# VTN – Vitronectin, Sus scrofa

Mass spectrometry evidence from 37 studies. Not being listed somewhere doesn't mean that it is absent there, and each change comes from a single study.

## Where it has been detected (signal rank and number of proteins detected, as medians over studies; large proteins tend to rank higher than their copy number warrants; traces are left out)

- blood plasma: #18 of 1000 (1 study)
- cerebrospinal fluid: #42 of 740 (1 study)
- granulosa cells: #170 of 4300 (1 study)
- blood serum: #52 of 320 (1 study)
- breast: #260 of 2200 (1 study)
- endometrium: #420 of 5100 (1 study)
- lung: #450 of 4600 (1 study)
- small intestine submucosa: #300 of 1300 (1 study)
- glomerulus: #320 of 1400 (1 study)
- liver: #650 of 3700 (2 studies, 610 to 680)
- vocal fold: #470 of 1600 (1 study)
- maxillary alveolar bone: #250 of 430 (1 study)
- lung upper lobe: #660 of 2900 (1 study)
- lung: #890 of 4200 (2 studies, 560 to 1200)
- fermented sausage (Sus scrofa with Lactococcus lactis): #630 of 1900 (1 study)
- right atrium: #1100 of 5200 (1 study)
- pancreas: #1300 of 6500 (2 studies, 1100 to 1500)
- lung lower lobe: #960 of 3200 (1 study)
- skeletal muscle: #860 of 2600 (2 studies, 810 to 900)
- longissimus dorsi muscle: #1200 of 5100 (1 study)
- liver: #670 of 1500 (1 study)
- right ventricle: #1300 of 5000 (1 study)
- left atrium: #1400 of 5200 (1 study)
- adenohypophysis: #990 of 2600 (1 study)
- left ventricle: #1400 of 5000 (1 study)
- kidney: #1100 of 3300 (1 study)
- heart: #930 of 2000 (2 studies, 720 to 1100)
- heart left ventricle: #1100 of 2400 (2 studies, 880 to 1400)
- artery: #1100 of 2100 (1 study)
- stomach pylorus: #1500 of 3000 (1 study)
- stomach fundus: #1500 of 2400 (1 study)
- distal colon: #1900 of 3200 (1 study)
- cecum: #2200 of 3500 (1 study)

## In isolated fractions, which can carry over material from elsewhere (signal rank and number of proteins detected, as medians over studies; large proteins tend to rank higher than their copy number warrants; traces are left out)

- blood plasma, depleted of abundant proteins: #53 of 620 (2 studies, 27 to 79)
- blood serum, depleted of abundant proteins: #51 of 390 (1 study)
- heart, extracellular matrix: #160 of 530 (1 study)
- small intestine, decellularized extracellular matrix: #200 of 730 (1 study)
- seminal plasma, extracellular vesicles: #300 of 1200 (1 study)
- liver, microsomes: #460 of 1800 (1 study)

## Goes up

- MIDY (mutant INS gene induced diabetes) vs wild type, in liver of two-year-old female pigs: 1.8-fold (n=4)
- 6 months vs 0 months old, large-body Lijiang pigs, in longissimus dorsi muscle of large-body Lijiang pigs: 2.2-fold (n=3)
- DMD exon 52 deletion vs wild type, younger than 1 week, in skeletal muscle of domestic pigs: 21-fold (n=4)
- Duchenne muscular dystrophy model (DMD exon 52 deletion) vs wild type, in skeletal muscle (tibialis cranialis) of 3.5-month-old pigs: 1.5-fold (n=3)

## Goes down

- abdominal sepsis with early APRV vs sham laparotomy, in blood plasma of female Yorkshire pigs depleted of abundant proteins, 36 h into the experiment: 2.2-fold (n=4)
- meningitis caused by Streptococcus suis vs healthy, in blood serum of weaned male Large White piglets: 1.3-fold (n=10)